## Homo sapiens ACT (Actin-like protein)

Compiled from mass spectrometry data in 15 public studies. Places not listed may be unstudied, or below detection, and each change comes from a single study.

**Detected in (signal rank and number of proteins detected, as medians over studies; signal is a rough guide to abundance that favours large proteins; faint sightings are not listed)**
  thrombus [no. 180 of 2300 (1 study)]
  kidney organoids [no. 280 of 4200 (1 study)]
  mitral valve [no. 120 of 780 (1 study)]
  craniopharyngioma [no. 370 of 5300 (1 study)]
  HMC3 cells [no. 760 of 8200 (1 study)]
  interventricular septum [no. 640 of 5400 (1 study)]
  EBC-1 cells [no. 2000 of 7100 (1 study)]
  GAMG cells [no. 2100 of 7400 (1 study)]
  gingival fibroblasts (Homo sapiens with Human alphaherpesvirus 1) [no. 1800 of 5200 (1 study)]
  U-87 MG cells [no. 2400 of 7400 (1 study)]
  breast [no. 2900 of 7300 (1 study)]
  coronary artery smooth muscle cells [no. 2200 of 3800 (1 study)]
  TIG-3 cells [no. 3300 of 6700 (1 study)]
  HaCaT cells [no. 3700 of 8400 (1 study)]
  AML cells [no. 3100 of 5700 (1 study)]
  RKO cells [no. 3700 of 7400 (1 study)]
  MCF7 cells [no. 4800 of 8600 (2 studies, 3800 to 5800)]

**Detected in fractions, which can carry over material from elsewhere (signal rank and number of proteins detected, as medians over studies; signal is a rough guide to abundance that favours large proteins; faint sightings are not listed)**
  A549 cells, late endosomes (Homo sapiens with Influenza A virus) [no. 860 of 7200 (1 study)]
  A549 cells, early endosomes (Homo sapiens with Influenza A virus) [no. 890 of 7400 (1 study)]

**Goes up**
  HSV-1 infection 48 h vs 0 h [human gingival fibroblasts cultured in vitro]: 1.9× (n=3)